**Pleurotus ostreatus PLEOSDRAFT_1054058, Succinate--CoA ligase**

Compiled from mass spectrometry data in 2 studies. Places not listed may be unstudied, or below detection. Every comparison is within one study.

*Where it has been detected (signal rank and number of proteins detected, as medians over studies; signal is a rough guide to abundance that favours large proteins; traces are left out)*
- cultured cells  no. 320 of 3500 (2 studies, 220 to 410)

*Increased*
- Pleurotus ostreatus mycelium grown in submerged culture; xylose only vs glucose only as carbon source: 1.8× (n=2)
- Pleurotus ostreatus mycelium grown in submerged culture; 30% glucose/70% xylose vs glucose only as carbon source: 1.5× (n=2)